## Polk-depleted versus mock-depleted Xenopus laevis egg extract: proteins on UV-damaged sperm chromatin

UV-C-irradiated sperm chromatin was incubated in non-licensing Xenopus laevis egg extract that had been immunodepleted of DNA polymerase kappa (Polk) or mock-depleted. Polk is a Y-family translesion polymerase that copies past certain minor-groove DNA lesions. The study finds it also has a non-catalytic role: cooperating with REV1 and ubiquitylated PCNA, it stabilizes the REV1–Pol zeta complex that extends DNA past major-groove lesions and abasic sites. Chromatin-bound proteins were then compared.

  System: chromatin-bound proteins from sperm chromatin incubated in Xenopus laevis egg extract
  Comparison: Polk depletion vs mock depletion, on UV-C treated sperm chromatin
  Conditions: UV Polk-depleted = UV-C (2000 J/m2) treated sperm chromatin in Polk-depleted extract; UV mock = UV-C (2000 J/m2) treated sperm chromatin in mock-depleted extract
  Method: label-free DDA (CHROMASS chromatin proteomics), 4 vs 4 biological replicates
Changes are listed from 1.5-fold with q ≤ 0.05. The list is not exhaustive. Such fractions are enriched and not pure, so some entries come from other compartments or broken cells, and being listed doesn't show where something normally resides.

Of 1125 proteins compared, 74 were higher and 125 lower in “UV Polk-depleted” than in “UV mock”.

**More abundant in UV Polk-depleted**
rnf168.S (E3 ubiquitin-protein ligase RNF168): 14-fold; rnf168 (E3 ubiquitin-protein ligase rnf168): 14-fold; wrnip1 (Werner helicase interacting protein 1): 9.6-fold; tp53bp1.L (TP53-binding protein 1 isoform X2): 8.6-fold; LOC108710980 (BRCA1-A complex subunit RAP80): 7.4-fold; polh (DNA-directed DNA polymerase eta): 6-fold; c1orf112.L (Uncharacterized protein C1orf112 isoform X1): 5.6-fold; tp53bp1 (p53-binding protein 1): 4.4-fold; brcc3 (Lys-63-specific deubiquitinase BRCC36): 4.3-fold; paxip1 (PAX-interacting protein 1): 4.2-fold; 53BP1 (53BP1 protein): 3.6-fold; babam2 (BRISC and BRCA1-A complex member 2): 3.4-fold; paxip1.S (PAX-interacting protein 1-like isoform X1): 3.4-fold; LOC100158385 (Uncharacterized protein LOC100158385 isoform X1): 3.4-fold; babam1 (BRISC and BRCA1-A complex member 1): 3.2-fold.
pagr1 (Uncharacterized protein LOC779241 isoform X1): 3-fold; abraxas1 (BRCA1-A complex subunit Abraxas 1): 2.9-fold; wdhd1 (WD repeat and HMG-box DNA-binding protein 1): 2.9-fold; LOC108719487 (Tonsoku-like protein): 2.8-fold; arid3a (AT-rich interactive domain-containing protein 3A): 2.7-fold; hmces (Abasic site processing protein HMCES): 2.7-fold; MGC80197 (Nucleoporin NUP53): 2.5-fold; aaas (aladin isoform X2): 2.4-fold; rad18.L (RING-type E3 ubiquitin transferase): 2.2-fold; krt18-b (Keratin, type I cytoskeletal 18-B): 2.1-fold; ercc6l.L (DNA excision repair protein ERCC-6-like): 2.1-fold; ehmt2.L (histone-lysine N-methyltransferase EHMT2 isoform X2): 2.1-fold; vdac1 (Voltage-dependent anion-selective channel protein 1): 2-fold; vdac2 (Non-selective voltage-gated ion channel VDAC2): 2-fold; dek.L (DEK proto-oncogene L homeolog): 2-fold.
nup35 (Nucleoporin NUP53): 2-fold; pola2.L (DNA polymerase alpha subunit B): 1.9-fold; LOC108699990 (non-structural maintenance of chromosomes element 3 homolog isoform X2): 1.9-fold; MGC52578 (MGC52578 protein): 1.9-fold; prim2.S (DNA primase large subunit): 1.9-fold; atf7ip.S (activating transcription factor 7-interacting protein 1 isoform X5): 1.9-fold; nktr.S (NK-tumor recognition protein isoform X1): 1.9-fold; atf7ip.L (activating transcription factor 7-interacting protein 1): 1.9-fold; tpr (Nucleoprotein TPR): 1.9-fold; vdac3 (Voltage-dependent anion-selective channel protein 3): 1.8-fold; zmym2 (Znf198-prov protein): 1.8-fold; slf1.L (SMC5-SMC6 complex localization factor protein 1 isoform X1): 1.8-fold; hmgb2 (MGC52825 protein): 1.8-fold; nsmce2 (E3 SUMO-protein ligase NSE2): 1.8-fold; prim1 (DNA primase): 1.7-fold.
LOC108715054 (filamin-B-like): 1.7-fold; pola1 (DNA polymerase alpha catalytic subunit): 1.7-fold; xpa (DNA repair protein complementing XP-A cells homolog): 1.7-fold; ppp1ca (Serine/threonine-protein phosphatase): 1.7-fold; setdb1.S (histone-lysine N-methyltransferase SETDB1-like isoform X2): 1.7-fold; polq.L (DNA-directed DNA polymerase): 1.7-fold; ikzf4 (IKAROS family zinc finger 4 S homeolog isoform X6): 1.7-fold; ppp1cb (Serine/threonine-protein phosphatase PP1-beta catalytic subunit): 1.7-fold; ehmt1.L (histone-lysine N-methyltransferase EHMT1 isoform X6): 1.6-fold; znf618.S (zinc finger protein 618 isoform X1): 1.6-fold; Q91431 (Nuclear factor 7, ovary): 1.6-fold; smc6 (Structural maintenance of chromosomes protein 6): 1.6-fold; LOC108704179 (Serine/threonine-protein phosphatase): 1.6-fold; topbp1-A/topbp1-B (DNA topoisomerase 2-binding protein 1-A): 1.6-fold; mau2 (MAU2 chromatid cohesion factor homolog): 1.6-fold.
nup107 (Nuclear pore complex protein): 1.6-fold; slf2.L (SMC5-SMC6 complex localization factor protein 2-like): 1.6-fold; sox3-b (Transcription factor Sox-3-B): 1.6-fold; cdyl.S (chromodomain Y-like protein isoform X1): 1.6-fold; dbf4b (Protein DBF4 homolog B): 1.5-fold; LOC445833 (mesoderm induction early response protein 2 isoform X1): 1.5-fold; nup50 (LOC503675 protein): 1.5-fold; ppp1cc-b/ppp1cc-a (Serine/threonine-protein phosphatase PP1-gamma catalytic subunit B): 1.5-fold; rad23b (UV excision repair protein RAD23): 1.5-fold; rfwd3.S (E3 ubiquitin-protein ligase rfwd3.S): 1.5-fold; sfmbt1.S (scm-like with four MBT domains protein 1): 1.5-fold; seh1l-b (Nucleoporin SEH1-B): 1.5-fold; wapl.S (wings apart-like protein homolog): 1.5-fold; smarcad1.S (SWI/SNF-related matrix-associated actin-dependent regulator of chromatin subfamily A containing DEAD/H box 1 isoform X1): 1.5-fold.

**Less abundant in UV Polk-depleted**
npat.S (protein NPAT isoform X1): 26-fold; LOC108697634 (Uncharacterized protein LOC108697634 isoform X4): 19-fold; MGC83104 (Uncharacterized protein LOC414454 isoform X3): 17-fold; polk (DNA polymerase kappa): 15-fold; ell2.L (RNA polymerase II elongation factor ELL2): 15-fold; LOC108708145 (Fanconi anemia group E protein isoform X2): 13-fold; LOC108707919 (Fanconi anemia group B protein): 13-fold; fancg.S (FA complementation group G S homeolog isoform X1): 13-fold; fancg (FA complementation group G S homeolog): 12-fold; fanca (FA complementation group A L homeolog): 11-fold; fancl (FA complementation group L L homeolog): 11-fold; smarcal1.L (SWI/SNF-related matrix-associated actin-dependent regulator of chromatin subfamily A-like protein 1): 9.6-fold; usp1.L (Ubiquitin carboxyl-terminal hydrolase): 7.5-fold; mideas.L (mitotic deacetylase-associated SANT domain protein isoform X2): 7.2-fold; fancl.L (FA complementation group L L homeolog isoform X1): 6.8-fold; fancc (FA complementation group C L homeolog isoform X1): 6.1-fold; fancf (FA complementation group F L homeolog isoform X1): 5.3-fold; fancm (FA complementation group M L homeolog): 5.3-fold; eaf2 (ELL associated factor 2 L homeolog): 5.2-fold; rpl3 (Rpl3-prov protein): 5.2-fold; fancm.L (FA complementation group M L homeolog isoform X1): 4.7-fold; med14.L (Mediator of RNA polymerase II transcription subunit 14): 4.4-fold; faap24.L (Uncharacterized protein LOC496036 isoform X1): 4.2-fold; blm (RecQ-like DNA helicase BLM): 4.1-fold; smarcal1 (SWI/SNF-related matrix-associated actin-dependent regulator of chromatin subfamily A-like protein 1): 3.9-fold; LOC443618 (Mediator of RNA polymerase II transcription subunit 1): 3.9-fold.
top3a.L (DNA topoisomerase): 3.9-fold; fanci.L (FA complementation group I L homeolog isoform X1): 3.8-fold; fancd2.L (FA complementation group D2 L homeolog isoform X1): 3.7-fold; wdr48.S (WD repeat-containing protein 48): 3.7-fold; med24 (Mediator of RNA polymerase II transcription subunit 24): 3.6-fold; med29 (Mediator of RNA polymerase II transcription subunit 29): 3.6-fold; rpl23a (60S ribosomal protein L23a): 3.6-fold; blm.L (DNA helicase): 3.5-fold; rpl4-a/rpl4-b (Large ribosomal subunit protein uL4A): 3.4-fold; ercc5 (DNA repair protein complementing XP-G cells homolog isoform X1): 3.4-fold; cenps (Centromere protein S): 3.3-fold; fancd2 (FA complementation group D2 L homeolog): 3.3-fold; rpl26.L (60S ribosomal protein L26): 3.3-fold; eif6 (Eukaryotic translation initiation factor 6): 3.2-fold; LOC108700977 (Centromere protein X): 3.2-fold; med30 (Mediator of RNA polymerase II transcription subunit 30): 3.2-fold; med23 (Mediator of RNA polymerase II transcription subunit 23): 3.1-fold; med11 (Mediator of RNA polymerase II transcription subunit 11): 3-fold; rmi2.L (recQ-mediated genome instability protein 2): 3-fold; LOC398566 (Mediator of RNA polymerase II transcription subunit 15): 3-fold; snrpf (Small nuclear ribonucleoprotein F): 2.9-fold; rplp0 (60S acidic ribosomal protein P0): 2.9-fold; med21 (Mediator of RNA polymerase II transcription subunit 21): 2.8-fold; srrt-b/srrt-a (Serrate RNA effector molecule homolog B): 2.8-fold; snrpg (Small nuclear ribonucleoprotein G): 2.8-fold; rev1.L (DNA repair protein REV1): 2.8-fold.
snrpe (Small nuclear ribonucleoprotein E): 2.8-fold; cstf-64-prov (Cstf-64-prov protein): 2.7-fold; med27-a/med27-b (Mediator of RNA polymerase II transcription subunit 27-A): 2.7-fold; nelfb (MGC131073 protein): 2.7-fold; med16 (Mediator of RNA polymerase II transcription subunit 16): 2.7-fold; med10 (Mediator of RNA polymerase II transcription subunit 10): 2.7-fold; med7-b/med7-a (Mediator of RNA polymerase II transcription subunit 7-B): 2.6-fold; med20 (Mediator of RNA polymerase II transcription subunit 20): 2.6-fold; cdk9-b (Cyclin-dependent kinase 9-B): 2.6-fold; rmi1 (RecQ-mediated genome instability protein 1): 2.6-fold; med17 (Mediator of RNA polymerase II transcription subunit 17): 2.5-fold; med22 (Mediator of RNA polymerase II transcription subunit 22): 2.5-fold; med25.L (Mediator of RNA polymerase II transcription subunit 25): 2.5-fold; med9 (Mediator of RNA polymerase II transcription subunit 9): 2.5-fold; med28.L (Mediator of RNA polymerase II transcription subunit 28): 2.5-fold; LOC100101274 (LOC100101274 protein): 2.4-fold; med8-b/med8-a (Mediator of RNA polymerase II transcription subunit 8-B): 2.3-fold; MGC52856 (Small nuclear ribonucleoprotein Sm D3): 2.3-fold; med4 (Mediator of RNA polymerase II transcription subunit 4): 2.2-fold; LOC100037080 (40S ribosomal protein SA): 2.2-fold; ccnt2.L (cyclin-T2 isoform X2): 2.2-fold; kif4 (Chromosome-associated kinesin KIF4): 2.2-fold; med6.L (Mediator of RNA polymerase II transcription subunit 6): 2.2-fold; snrpn (Small nuclear ribonucleoprotein-associated protein): 2.2-fold; rplp2 (60S acidic ribosomal protein P2): 2.1-fold; cdk9-a (Cyclin-dependent kinase 9-A): 2.1-fold.
npm1 (Nucleophosmin): 2.1-fold; paf1 (RNA polymerase II-associated factor 1 homolog): 2.1-fold; LOC398653 (60S acidic ribosomal protein P2): 2.1-fold; rps12 (Small ribosomal subunit protein eS12): 2.1-fold; rpsa (Small ribosomal subunit protein uS2): 2.1-fold; coil (Coilin): 2.1-fold; rbbp8 (DNA endonuclease RBBP8): 2-fold; med18 (Mediator of RNA polymerase II transcription subunit 18): 2-fold; rplp1 (MGC68562 protein): 2-fold; aurka-b (Aurora kinase A-B): 1.9-fold; dna2 (DNA replication ATP-dependent helicase/nuclease DNA2): 1.9-fold; ccnt2 (MGC81210 protein): 1.9-fold; rps28p9 (40S ribosomal protein S28): 1.9-fold; LOC446289 (Gnb2l1-prov protein): 1.8-fold; BRCA1 (RING-type E3 ubiquitin transferase BRCA1): 1.8-fold; plk1.L (Serine/threonine-protein kinase PLK): 1.8-fold; skic8 (Superkiller complex protein 8): 1.8-fold; ccnt1.S (Cyclin-T1): 1.8-fold; plk1 (Serine/threonine-protein kinase PLK1): 1.8-fold; brd4.L (bromodomain-containing protein 4B isoform X2): 1.7-fold; wrap53.L (telomerase Cajal body protein 1 isoform X3): 1.7-fold; BRCA2 (Breast cancer type 2 susceptibility protein): 1.7-fold; LOC733293 (partner and localizer of BRCA2): 1.7-fold; brd4-a (Bromodomain-containing protein 4A): 1.7-fold; rpl12 (60S ribosomal protein L12): 1.7-fold; mad2l2 (Mitotic spindle assembly checkpoint protein MAD2B): 1.7-fold.
rad51c.L (DNA repair protein RAD51 homolog 3 isoform X1): 1.6-fold; ctr9 (RNA polymerase-associated protein CTR9 homolog): 1.6-fold; rtel1.L (Regulator of telomere elongation helicase 1): 1.6-fold; tra2b (LOC398448 protein): 1.5-fold; brd3 (LOC100036838 protein): 1.5-fold; aurka-a (Aurora kinase A-A): 1.5-fold; rev3l (DNA polymerase zeta catalytic subunit): 1.5-fold; dnaja4.1 (dnaJ heat shock protein family (Hsp40) member A4 L homeolog isoform X1): 1.5-fold; brwd3.L (bromodomain and WD repeat-containing protein 3 isoform X2): 1.5-fold.

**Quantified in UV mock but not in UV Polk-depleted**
cpsf2 (Cleavage and polyadenylation specificity factor subunit 2): 4/4 replicates; strap (MGC86380 protein): 4/4 replicates; sympk (Symplekin): 4/4 replicates; lsm11 (U7 snRNA-associated Sm-like protein LSm11): 4/4 replicates; rpl15.S (Ribosomal protein L15): 4/4 replicates; pa2g4 (ErbB3-binding protein 1): 4/4 replicates; msantd3 (Myb/SANT-like DNA-binding domain-containing protein 3): 4/4 replicates; smn2 (Survival motor neuron): 4/4 replicates; cpsf3 (LOC495111 protein): 4/4 replicates; ell2 (RNA polymerase II elongation factor ELL2): 4/4 replicates; usp1 (Ubiquitin carboxyl-terminal hydrolase): 4/4 replicates; med26 (Mediator of RNA polymerase II transcription subunit 26): 4/4 replicates.

Polk itself is strongly reduced on chromatin. The Fanconi anemia core complex (FANCA, FANCB, FANCC, FANCE, FANCF, FANCG, FANCL, FANCM, FAAP24) and FANCD2–FANCI are markedly lower, as is USP1. In contrast, RNF168, 53BP1 and the BRCA1-A complex (RAP80, BRCC36, Abraxas) are higher. Antibody depletion can also remove proteins bound to the target in the extract, so some losses may reflect co-depletion rather than loss of Polk function.